Homo sapiens PRSS21 – Testisin

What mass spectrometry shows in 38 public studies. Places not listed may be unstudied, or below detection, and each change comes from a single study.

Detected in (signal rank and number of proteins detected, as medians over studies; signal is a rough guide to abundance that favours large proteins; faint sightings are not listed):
• sperm  #1300 of 4500 (6 studies, 1100 to 1800)
• patient-derived tumoroids  #1700 of 6600 (1 study)
• KYSE-270 cells  #2200 of 8300 (1 study)
• PSN1 cells  #2900 of 8900 (1 study)
• OVCAR-8 cells  #2800 of 6000 (1 study)
• A1847 cells  #2600 of 4400 (1 study)
• H460 cells  #3300 of 6500 (1 study)
• ME-1 cells  #3100 of 5800 (1 study)
• Kasumi-1 cells  #2900 of 4500 (2 studies, 2100 to 3800)
• testis  #3300 of 5700 (1 study)
• MEG-01 cells  #3700 of 7300 (2 studies, 3500 to 4000)
• 22Rv1 cells  #3300 of 5900 (2 studies, 3000 to 3700)
• JJN-3 cells  #4100 of 8400 (1 study)
• K562 cells  #4000 of 7700 (9 studies, middle half 2700 to 4700)
• AsPC-1 cells  #3800 of 6700 (1 study)
• A431 cells  #4200 of 8000 (2 studies, 3600 to 4800)
• SU.86.86 cells  #4200 of 7900 (1 study)
• LM3 cells  #3400 of 5300 (1 study)
• cervical squamous cell carcinoma cells  #4000 of 6300 (1 study)
• prostate cancer cells  #5000 of 9600 (1 study)
• TT cells  #4800 of 8100 (1 study)
• NCI-H1975 cells  #5200 of 7900 (1 study)

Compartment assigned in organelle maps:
• endoplasmic reticulum, including peroxisome (UniProt gives cell membrane)  HCC827 cells

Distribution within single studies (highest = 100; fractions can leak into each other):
• BE-13 cells 100, PEER cells 61, ALL-PO cells 60, HAL-01 cells 46, down to MN-60 cells 3
• KYSE-270 cells 100, SU.86.86 cells 29, TT cells 22

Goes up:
• 22Rv1 prostate cancer cells vs benign RWPE-1 cells, both in MEM [human 22Rv1 prostate cancer cells vs human RWPE-1 benign prostate epithelial cells]: quantified only in 22Rv1 (n=3)
• ATP6V1E1 knockdown vs non-targeting control [lysosomes isolated by Lyso-IP from human K562 CRISPRi cells (total lysosomal extract)]: 1.3x (n=3)
• MALAT1 knockdown vs negative control [human LM3 hepatocellular carcinoma cells]: 1.9x (n=3)
• CL1-5 cell line vs CL1-0 cell line [membrane proteins from human lung adenocarcinoma cell lines]: 1.9x (n=3)

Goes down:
• CDS2 knockout vs control sgRNA [human K562 leukemia cells]: 1.6x (n=4)